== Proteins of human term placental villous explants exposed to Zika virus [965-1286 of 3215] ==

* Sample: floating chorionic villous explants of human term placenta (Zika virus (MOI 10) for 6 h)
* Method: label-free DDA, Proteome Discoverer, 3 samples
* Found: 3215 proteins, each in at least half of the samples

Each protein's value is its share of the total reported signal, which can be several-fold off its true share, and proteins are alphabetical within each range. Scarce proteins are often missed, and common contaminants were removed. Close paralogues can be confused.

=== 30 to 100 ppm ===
* ACADM, Medium-chain specific acyl-CoA dehydrogenase, mitochondrial [P11310]
* ACADS, Short-chain specific acyl-CoA dehydrogenase, mitochondrial [P16219]
* ACO1, Cytoplasmic aconitate hydratase [P21399]
* ACOT7, Cytosolic acyl coenzyme A thioester hydrolase [O00154]
* ACSF2, Medium-chain acyl-CoA ligase ACSF2, mitochondrial [Q96CM8]
* ACSL4, Long-chain-fatty-acid--CoA ligase 4 [O60488]
* ACTR1B, Beta-centractin [P42025]
* ADAR, Double-stranded RNA-specific adenosine deaminase [P55265]
* AGPAT5, 1-acyl-sn-glycerol-3-phosphate acyltransferase epsilon [Q9NUQ2]
* AGRN, Agrin [O00468]
* AKR1A1, Aldo-keto reductase family 1 member A1 [P14550]
* ALDH18A1, Delta-1-pyrroline-5-carboxylate synthase [P54886]
* ALDH6A1, Methylmalonate-semialdehyde/malonate-semialdehyde dehydrogenase [acylating], mitochondrial [Q02252]
* ALG2, Alpha-1,3/1,6-mannosyltransferase ALG2 [Q9H553]
* ALYREF, THO complex subunit 4 [Q86V81]
* AMOT, Angiomotin [Q4VCS5]
* ANP32B, Acidic leucine-rich nuclear phosphoprotein 32 family member B [Q92688]
* AP2S1, AP-2 complex subunit sigma [P53680]
* APEX1, DNA repair nuclease/redox regulator APEX1 [P27695]
* APOA2, Apolipoprotein A-II [P02652]
* ARF6, ADP-ribosylation factor 6 [P62330]
* ARHGDIB, Rho GDP-dissociation inhibitor 2 [P52566]
* ASPH, Aspartyl/asparaginyl beta-hydroxylase [Q12797]
* ATAD3A, ATPase family AAA domain-containing protein 3A [Q9NVI7]
* ATL3, Atlastin-3 [Q6DD88]
* ATP2B1, Plasma membrane calcium-transporting ATPase 1 [P20020]
* ATP5MF, ATP synthase F(0) complex subunit f, mitochondrial [P56134]
* ATP5MG, ATP synthase F(0) complex subunit g, mitochondrial [O75964]
* ATP6V0A1, V-type proton ATPase 116 kDa subunit a 1 [Q93050]
* ATP6V1B2, V-type proton ATPase subunit B, brain isoform [P21281]
* ATP6V1E1, V-type proton ATPase subunit E 1 [P36543]
* BCKDHA, 2-oxoisovalerate dehydrogenase subunit alpha, mitochondrial [P12694]
* BCLAF1, Bcl-2-associated transcription factor 1 [Q9NYF8]
* BZW2, eIF5-mimic protein 1 [Q9Y6E2]
* C1QBP, Complement component 1 Q subcomponent-binding protein, mitochondrial [Q07021]
* C4B, Complement C4-B [P0C0L5]
* CAPRIN1, Caprin-1 [Q14444]
* CAST, Calpastatin [P20810]
* CAVIN2, Caveolae-associated protein 2 [O95810]
* CBX3, Chromobox protein homolog 3 [Q13185]
* CD151, CD151 antigen [P48509]
* CD36, Platelet glycoprotein 4 [P16671]
* CD44, CD44 antigen [P16070]
* CD81, CD81 antigen [P60033]
* CDC37, Hsp90 co-chaperone Cdc37 [Q16543]
* CDH1, Cadherin-1 [P12830]
* CDK11A, Cyclin-dependent kinase 11A [Q9UQ88]
* CEMIP2, Cell surface hyaluronidase CEMIP2 [Q9UHN6]
* CHMP1A, Charged multivesicular body protein 1a [Q9HD42]
* CHMP4B, Charged multivesicular body protein 4b [Q9H444]
* CLIP1, CAP-Gly domain-containing linker protein 1 [P30622]
* CLTB, Clathrin light chain B [P09497]
* CNN1, Calponin-1 [P51911]
* CNPY2, Protein canopy homolog 2 [Q9Y2B0]
* COL5A2, Collagen alpha-2(V) chain [P05997]
* COLGALT1, Procollagen galactosyltransferase 1 [Q8NBJ5]
* COPE, Coatomer subunit epsilon [O14579]
* COX7A2, Cytochrome c oxidase subunit 7A2, mitochondrial [P14406]
* CPOX, Oxygen-dependent coproporphyrinogen-III oxidase, mitochondrial [P36551]
* CRAT, Carnitine O-acetyltransferase [P43155]
* CRYZ, Quinone oxidoreductase [Q08257]
* CTSB, Cathepsin B [P07858]
* CYB5A, Cytochrome b5 [P00167]
* DARS1, Aspartate--tRNA ligase, cytoplasmic [P14868]
* DAZAP1, DAZ-associated protein 1 [Q96EP5]
* DCTN6, Dynactin subunit 6 [O00399]
* DDAH2, Putative hydrolase DDAH2 [O95865]
* DDX46, Probable ATP-dependent RNA helicase DDX46 [Q7L014]
* DKC1, H/ACA ribonucleoprotein complex subunit DKC1 [O60832]
* DLG1, Disks large homolog 1 [Q12959]
* DNAJA1, DnaJ homolog subfamily A member 1 [P31689]
* DNAJA2, DnaJ homolog subfamily A member 2 [O60884]
* DNAJB1, DnaJ homolog subfamily B member 1 [P25685]
* DNAJC3, DnaJ homolog subfamily C member 3 [Q13217]
* DPM1, Dolichol-phosphate mannosyltransferase subunit 1 [O60762]
* DPYSL3, Dihydropyrimidinase-related protein 3 [Q14195]
* DYNC1LI2, Cytoplasmic dynein 1 light intermediate chain 2 [O43237]
* ECM1, Extracellular matrix protein 1 [Q16610]
* EFR3A, Protein EFR3 homolog A [Q14156]
* EGFLAM, Pikachurin [Q63HQ2]
* EIF2S1, Eukaryotic translation initiation factor 2 subunit 1 [P05198]
* EIF3CL, Eukaryotic translation initiation factor 3 subunit C-like protein [B5ME19]
* EIF3F, Eukaryotic translation initiation factor 3 subunit F [O00303]
* EIF3H, Eukaryotic translation initiation factor 3 subunit H [O15372]
* EIF4B, Eukaryotic translation initiation factor 4B [P23588]
* EIF4G2, Eukaryotic translation initiation factor 4 gamma 2 [P78344]
* EMD, Emerin [P50402]
* EMILIN2, EMILIN-2 [Q9BXX0]
* EML4, Echinoderm microtubule-associated protein-like 4 [Q9HC35]
* EPS8L1, Epidermal growth factor receptor kinase substrate 8-like protein 1 [Q8TE68]
* ERAP1, Endoplasmic reticulum aminopeptidase 1 [Q9NZ08]
* ERLIN1, Erlin-1 [O75477]
* ESYT2, Extended synaptotagmin-2 [A0FGR8]
* EWSR1, RNA-binding protein EWS [Q01844]
* F11R, Junctional adhesion molecule A [Q9Y624]
* FAF2, FAS-associated factor 2 [Q96CS3]
* FAM3C, Protein FAM3C [Q92520]
* FHL2, Four and a half LIM domains protein 2 [Q14192]
* FKBP1A, Peptidyl-prolyl cis-trans isomerase FKBP1A [P62942]
* FOLR2, Folate receptor beta [P14207]
* FUS, RNA-binding protein FUS [P35637]
* G3BP1, Ras GTPase-activating protein-binding protein 1 [Q13283]
* G6PD, Glucose-6-phosphate 1-dehydrogenase [P11413]
* GART, Trifunctional purine biosynthetic protein adenosine-3 [P22102]
* GATM, Glycine amidinotransferase, mitochondrial [P50440]
* GCN1, Stalled ribosome sensor GCN1 [Q92616]
* GDI1, Rab GDP dissociation inhibitor alpha [P31150]
* GMFG, Glia maturation factor gamma [O60234]
* GNA13, Guanine nucleotide-binding protein subunit alpha-13 [Q14344]
* GNAI3, Guanine nucleotide-binding protein G(i) subunit alpha-3 [P08754]
* GOLGA4, Golgin subfamily A member 4 [Q13439]
* GOLGA5, Golgin subfamily A member 5 [Q8TBA6]
* GOLGB1, Golgin subfamily B member 1 [Q14789]
* GRHPR, Glyoxylate reductase/hydroxypyruvate reductase [Q9UBQ7]
* HARS1, Histidine--tRNA ligase, cytoplasmic [P12081]
* HCLS1, Hematopoietic lineage cell-specific protein [P14317]
* HEXB, Beta-hexosaminidase subunit beta [P07686]
* HIBCH, 3-hydroxyisobutyryl-CoA hydrolase, mitochondrial [Q6NVY1]
* HINT2, Adenosine 5'-monophosphoramidase HINT2 [Q9BX68]
* HMGN4, High mobility group nucleosome-binding domain-containing protein 4 [O00479]
* HNRNPF, Heterogeneous nuclear ribonucleoprotein F [P52597]
* HSPB8, Heat shock protein beta-8 [Q9UJY1]
* HUWE1, E3 ubiquitin-protein ligase HUWE1 [Q7Z6Z7]
* ICAM1, Intercellular adhesion molecule 1 [P05362]
* IDH3B, Isocitrate dehydrogenase [NAD] subunit beta, mitochondrial [O43837]
* IST1, IST1 homolog [P53990]
* ITGB3, Integrin beta-3 [P05106]
* ITGB5, Integrin beta-5 [P18084]
* ITIH2, Inter-alpha-trypsin inhibitor heavy chain H2 [P19823]
* ITIH4, Inter-alpha-trypsin inhibitor heavy chain H4 [Q14624]
* IVD, Isovaleryl-CoA dehydrogenase, mitochondrial [P26440]
* KANK2, KN motif and ankyrin repeat domain-containing protein 2 [Q63ZY3]
* KANK3, KN motif and ankyrin repeat domain-containing protein 3 [Q6NY19]
* KDM5A, Lysine-specific demethylase 5A [P29375]
* KMO, Kynurenine 3-monooxygenase [O15229]
* KPNA6, Importin subunit alpha-7 [O60684]
* LBR, Delta(14)-sterol reductase LBR [Q14739]
* LIMA1, LIM domain and actin-binding protein 1 [Q9UHB6]
* LIN7C, Protein lin-7 homolog C [Q9NUP9]
* LPCAT3, Lysophospholipid acyltransferase 5 [Q6P1A2]
* LRRC1, Leucine-rich repeat-containing protein 1 [Q9BTT6]
* LTBP1, Latent-transforming growth factor beta-binding protein 1 [Q14766]
* LYPLA1, Acyl-protein thioesterase 1 [O75608]
* MAP1A, Microtubule-associated protein 1A [P78559]
* MAPK3, Mitogen-activated protein kinase 3 [P27361]
* MARCKS, Myristoylated alanine-rich C-kinase substrate [P29966]
* MAT2A, S-adenosylmethionine synthase isoform type-2 [P31153]
* MBNL2, Muscleblind-like protein 2 [Q5VZF2]
* MLEC, Malectin [Q14165]
* MPP7, MAGUK p55 subfamily member 7 [Q5T2T1]
* MRC1, Macrophage mannose receptor 1 [P22897]
* MT-ATP6, ATP synthase F(0) complex subunit a [P00846]
* MTCH2, Mitochondrial carrier homolog 2 [Q9Y6C9]
* NANS, N-acetylneuraminate-9-phosphate synthase [Q9NR45]
* NAP1L1, Nucleosome assembly protein 1-like 1 [P55209]
* NARS1, Asparagine--tRNA ligase, cytoplasmic [O43776]
* NDRG1, Protein NDRG1 [Q92597]
* NDUFA10, NADH dehydrogenase [ubiquinone] 1 alpha subcomplex subunit 10, mitochondrial [O95299]
* NDUFA7, NADH dehydrogenase [ubiquinone] 1 alpha subcomplex subunit 7 [O95182]
* NDUFB4, NADH dehydrogenase [ubiquinone] 1 beta subcomplex subunit 4 [O95168]
* NDUFB9, NADH dehydrogenase [ubiquinone] 1 beta subcomplex subunit 9 [Q9Y6M9]
* NDUFS2, NADH dehydrogenase [ubiquinone] iron-sulfur protein 2, mitochondrial [O75306]
* NDUFS6, NADH dehydrogenase [ubiquinone] iron-sulfur protein 6, mitochondrial [O75380]
* NHERF1, Na(+)/H(+) exchange regulatory cofactor NHE-RF1 [O14745]
* NIPSNAP2, Protein NipSnap homolog 2 [O75323]
* NIPSNAP3A, Protein NipSnap homolog 3A [Q9UFN0]
* NOP58, Nucleolar protein 58 [Q9Y2X3]
* NPEPPS, Puromycin-sensitive aminopeptidase [P55786]
* NUP153, Nuclear pore complex protein Nup153 [P49790]
* NUP160, Nuclear pore complex protein Nup160 [Q12769]
* NUTF2, Nuclear transport factor 2 [P61970]
* OLA1, Obg-like ATPase 1 [Q9NTK5]
* OS9, Protein OS-9 [Q13438]
* OSTF1, Osteoclast-stimulating factor 1 [Q92882]
* PABPC4, Polyadenylate-binding protein 4 [Q13310]
* PACSIN3, Protein kinase C and casein kinase substrate in neurons protein 3 [Q9UKS6]
* PAICS, Bifunctional phosphoribosylaminoimidazole carboxylase/phosphoribosylaminoimidazole succinocarboxamide synthetase [P22234]
* PCMT1, Protein-L-isoaspartate(D-aspartate) O-methyltransferase [P22061]
* PDCD4, Programmed cell death protein 4 [Q53EL6]
* PDCD5, Programmed cell death protein 5 [O14737]
* PDCD6, Programmed cell death protein 6 [O75340]
* PGLS, 6-phosphogluconolactonase [O95336]
* PGRMC1, Membrane-associated progesterone receptor component 1 [O00264]
* PHF5A, PHD finger-like domain-containing protein 5A [Q7RTV0]
* PHLDB2, Pleckstrin homology-like domain family B member 2 [Q86SQ0]
* PLEKHA6, Pleckstrin homology domain-containing family A member 6 [Q9Y2H5]
* PNP, Purine nucleoside phosphorylase [P00491]
* PPP1CB, Serine/threonine-protein phosphatase PP1-beta catalytic subunit [P62140]
* PPP2CA, Serine/threonine-protein phosphatase 2A catalytic subunit alpha isoform [P67775]
* PRDX4, Peroxiredoxin-4 [Q13162]
* PRPF4, U4/U6 small nuclear ribonucleoprotein Prp4 [O43172]
* PRXL2A, Peroxiredoxin-like 2A [Q9BRX8]
* PSG2, Pregnancy-specific beta-1-glycoprotein 2 [P11465]
* PSMA2, Proteasome subunit alpha type-2 [P25787]
* PSMA3, Proteasome subunit alpha type-3 [P25788]
* PSMA5, Proteasome subunit alpha type-5 [P28066]
* PSMB6, Proteasome subunit beta type-6 [P28072]
* PSMC6, 26S proteasome regulatory subunit 10B [P62333]
* PSMD13, 26S proteasome non-ATPase regulatory subunit 13 [Q9UNM6]
* PSMD14, 26S proteasome non-ATPase regulatory subunit 14 [O00487]
* PSMD4, 26S proteasome non-ATPase regulatory subunit 4 [P55036]
* PSMD6, 26S proteasome non-ATPase regulatory subunit 6 [Q15008]
* PSME2, Proteasome activator complex subunit 2 [Q9UL46]
* PTPN1, Tyrosine-protein phosphatase non-receptor type 1 [P18031]
* PUF60, Poly(U)-binding-splicing factor PUF60 [Q9UHX1]
* PURB, Transcriptional regulator protein Pur-beta [Q96QR8]
* PXN, Paxillin [P49023]
* QARS1, Glutamine--tRNA ligase [P47897]
* RAB35, Ras-related protein Rab-35 [Q15286]
* RAB8A, Ras-related protein Rab-8A [P61006]
* RAD50, DNA repair protein RAD50 [Q92878]
* RAE1, mRNA export factor RAE1 [P78406]
* RARS1, Arginine--tRNA ligase, cytoplasmic [P54136]
* RASIP1, Ras-interacting protein 1 [Q5U651]
* RBBP7, Histone-binding protein RBBP7 [Q16576]
* RBM25, RNA-binding protein 25 [P49756]
* RBM3, RNA-binding protein 3 [P98179]
* RBM39, RNA-binding protein 39 [Q14498]
* RBMS1, RNA-binding motif, single-stranded-interacting protein 1 [P29558]
* RCC1, Regulator of chromosome condensation [P18754]
* RDX, Radixin [P35241]
* RECQL, ATP-dependent DNA helicase Q1 [P46063]
* RHOG, Rho-related GTP-binding protein RhoG [P84095]
* RNPS1, RNA-binding protein with serine-rich domain 1 [Q15287]
* RPL31, Large ribosomal subunit protein eL31 [P62899]
* RPL36, Large ribosomal subunit protein eL36 [Q9Y3U8]
* RPL36A, Large ribosomal subunit protein eL42 [P83881]
* RPL38, Large ribosomal subunit protein eL38 [P63173]
* RPS21, Small ribosomal subunit protein eS21 [P63220]
* RPS23, Small ribosomal subunit protein uS12 [P62266]
* RRAS, Ras-related protein R-Ras [P10301]
* RUVBL2, RuvB-like 2 [Q9Y230]
* SAE1, SUMO-activating enzyme subunit 1 [Q9UBE0]
* SARS1, Serine--tRNA ligase, cytoplasmic [P49591]
* SCAMP2, Secretory carrier-associated membrane protein 2 [O15127]
* SCARB1, Scavenger receptor class B member 1 [Q8WTV0]
* SCCPDH, Saccharopine dehydrogenase-like oxidoreductase [Q8NBX0]
* SCFD1, Sec1 family domain-containing protein 1 [Q8WVM8]
* SCP2, Sterol carrier protein 2 [P22307]
* SDHB, Succinate dehydrogenase [ubiquinone] iron-sulfur subunit, mitochondrial [P21912]
* SEC11A, Signal peptidase complex catalytic subunit SEC11A [P67812]
* SEC13, Protein SEC13 homolog [P55735]
* SEC23B, Protein transport protein Sec23B [Q15437]
* SEC24C, Protein transport protein Sec24C [P53992]
* SEC62, Translocation protein SEC62 [Q99442]
* SEPTIN8, Septin-8 [Q92599]
* SERPINA1, Alpha-1-antitrypsin [P01009]
* SERPINB1, Leukocyte elastase inhibitor [P30740]
* SF1, Splicing factor 1 [Q15637]
* SF3A1, Splicing factor 3A subunit 1 [Q15459]
* SFXN3, Sideroflexin-3 [Q9BWM7]
* SH3BGRL3, SH3 domain-binding glutamic acid-rich-like protein 3 [Q9H299]
* SKIC8, Superkiller complex protein 8 [Q9GZS3]
* SLC25A13, Electrogenic aspartate/glutamate antiporter SLC25A13, mitochondrial [Q9UJS0]
* SLC25A24, Mitochondrial adenyl nucleotide antiporter SLC25A24 [Q6NUK1]
* SMARCA5, SWI/SNF-related matrix-associated actin-dependent regulator of chromatin subfamily A member 5 [O60264]
* SMARCC2, SWI/SNF complex subunit SMARCC2 [Q8TAQ2]
* SMS, Spermine synthase [P52788]
* SNRPD1, Small nuclear ribonucleoprotein Sm D1 [P62314]
* SNRPD3, Small nuclear ribonucleoprotein Sm D3 [P62318]
* SNU13, NHP2-like protein 1 [P55769]
* SNX18, Sorting nexin-18 [Q96RF0]
* SNX9, Sorting nexin-9 [Q9Y5X1]
* SOD1, Superoxide dismutase [Cu-Zn] [P00441]
* SORBS3, Vinexin [O60504]
* SP140L, Nuclear body protein SP140-like protein [Q9H930]
* SRSF10, Serine/arginine-rich splicing factor 10 [O75494]
* SRSF2, Serine/arginine-rich splicing factor 2 [Q01130]
* SSBP1, Single-stranded DNA-binding protein, mitochondrial [Q04837]
* SSR1, Translocon-associated protein subunit alpha [P43307]
* STMN1, Stathmin [P16949]
* STOML2, Stomatin-like protein 2, mitochondrial [Q9UJZ1]
* STRAP, Serine-threonine kinase receptor-associated protein [Q9Y3F4]
* STS, Steryl-sulfatase [P08842]
* STX12, Syntaxin-12 [Q86Y82]
* STX7, Syntaxin-7 [O15400]
* STXBP2, Syntaxin-binding protein 2 [Q15833]
* SUB1, Activated RNA polymerase II transcriptional coactivator p15 [P53999]
* SUMO1, Small ubiquitin-related modifier 1 [P63165]
* SUN1, SUN domain-containing protein 1 [O94901]
* SUN2, SUN domain-containing protein 2 [Q9UH99]
* SURF4, Surfeit locus protein 4 [O15260]
* SYNCRIP, Heterogeneous nuclear ribonucleoprotein Q [O60506]
* SYNPO, Synaptopodin [Q8N3V7]
* SYNPO2, Synaptopodin-2 [Q9UMS6]
* TBCA, Tubulin-specific chaperone A [O75347]
* TES, Testin [Q9UGI8]
* TFG, Protein TFG [Q92734]
* TM9SF3, Transmembrane 9 superfamily member 3 [Q9HD45]
* TMED2, Transmembrane emp24 domain-containing protein 2 [Q15363]
* TMED4, Transmembrane emp24 domain-containing protein 4 [Q7Z7H5]
* TMED7, Transmembrane emp24 domain-containing protein 7 [Q9Y3B3]
* TNXB, Tenascin-X [P22105]
* TOM1, Target of Myb1 membrane trafficking protein [O60784]
* TOMM70, Mitochondrial import receptor subunit TOM70 [O94826]
* TRIOBP, TRIO and F-actin-binding protein [Q9H2D6]
* TTC7B, Tetratricopeptide repeat protein 7B [Q86TV6]
* TUSC3, Dolichyl-diphosphooligosaccharide--protein glycosyltransferase subunit TUSC3 [Q13454]
* TXN, Thioredoxin [P10599]
* TXNRD2, Thioredoxin reductase 2, mitochondrial [Q9NNW7]
* UACA, Uveal autoantigen with coiled-coil domains and ankyrin repeats [Q9BZF9]
* UBE2N, Ubiquitin-conjugating enzyme E2 N [P61088]
* UFL1, E3 UFM1-protein ligase 1 [O94874]
* UGDH, UDP-glucose 6-dehydrogenase [O60701]
* UPF1, Regulator of nonsense transcripts 1 [Q92900]
* UQCRQ, Cytochrome b-c1 complex subunit 8 [O14949]
* USP14, Ubiquitin carboxyl-terminal hydrolase 14 [P54578]
* USP5, Ubiquitin carboxyl-terminal hydrolase 5 [P45974]
* USP7, Ubiquitin carboxyl-terminal hydrolase 7 [Q93009]
* USP9X, Ubiquitin carboxyl-terminal hydrolase 9X [Q93008]
* VAMP3, Vesicle-associated membrane protein 3 [Q15836]
* VAMP8, Vesicle-associated membrane protein 8 [Q9BV40]
* VAPB, Vesicle-associated membrane protein-associated protein B/C [O95292]
* VARS1, Valine--tRNA ligase [P26640]
* VPS29, Vacuolar protein sorting-associated protein 29 [Q9UBQ0]
* VSIR, V-type immunoglobulin domain-containing suppressor of T-cell activation [Q9H7M9]
* WFS1, Wolframin [O76024]
* XPNPEP1, Xaa-Pro aminopeptidase 1 [Q9NQW7]
* XPO1, Exportin-1 [O14980]
* YARS1, Tyrosine--tRNA ligase, cytoplasmic [P54577]
* YBX1, Y-box-binding protein 1 [P67809]
* ZMPSTE24, CAAX prenyl protease 1 homolog [O75844]